## Dmel\CG6356 – FI05810p in Drosophila melanogaster [Q9VCA0]

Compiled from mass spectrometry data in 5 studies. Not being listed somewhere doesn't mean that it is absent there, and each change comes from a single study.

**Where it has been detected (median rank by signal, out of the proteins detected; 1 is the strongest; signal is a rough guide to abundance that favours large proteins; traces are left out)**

- prepupa: #1900 of 6900 (1 study)
- head: #2200 of 5800 (2 studies, 1700 to 2800)
- flight muscle: #1500 of 2200 (1 study)

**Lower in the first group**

- fat body of third instar Drosophila melanogaster larvae; POLγ exonuclease-deficient mtDNA mutator vs tamas wild-type control: 2.2-fold (n=4)
- whole third instar Drosophila melanogaster larvae; POLγ exonuclease-deficient mtDNA mutator vs tamas wild-type control: 2.8-fold (n=4)